**Pseudomonas aeruginosa Probable D-alanyl-D-alanine carboxypeptidase (PA3047) [Q9HZG1]**

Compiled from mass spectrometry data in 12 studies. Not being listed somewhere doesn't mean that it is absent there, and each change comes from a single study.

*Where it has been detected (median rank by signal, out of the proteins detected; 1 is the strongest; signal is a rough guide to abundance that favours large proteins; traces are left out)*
- cultured cells (Pseudomonas aeruginosa with Pseudomonas phage WCHPA-P1): rank 670 of 3400 (1 study)
- cultured cells (Pseudomonas aeruginosa with Pseudomonas phage phiKZ): rank 940 of 3000 (2 studies, 740 to 1100)
- cultured cells: rank 1300 of 2800 (9 studies, middle half 1100 to 1500)
- intracellular in epithelial cells (Pseudomonas aeruginosa with Homo sapiens): rank 2900 of 4200 (1 study)

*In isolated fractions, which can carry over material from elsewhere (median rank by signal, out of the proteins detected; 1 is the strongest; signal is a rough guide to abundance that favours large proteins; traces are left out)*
- cultured cells, extracellular vesicles: rank 270 of 1800 (1 study)

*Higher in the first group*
- oxaborole-resistant mutant 5 vs wild type, in Pseudomonas aeruginosa cultured in LB medium to early stationary phase: 1.5x (n=4)
- oxaborole-resistant mutant 7 vs wild type, in Pseudomonas aeruginosa cultured in LB medium to early stationary phase: 1.5x (n=4)
- oxaborole-resistant mutant 10 vs wild type, in Pseudomonas aeruginosa cultured in LB medium to early stationary phase: 1.6x (n=4)
- oxaborole-resistant mutant 11 vs wild type, in Pseudomonas aeruginosa cultured in LB medium to early stationary phase: 1.9x (n=4)

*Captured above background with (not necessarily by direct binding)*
- 100 µM D3 probe enrichment vs DMSO, in streptavidin enrichments of D3 probe-labelled proteins from Pseudomonas aeruginosa PAO1 cells: 2.6x (n=4)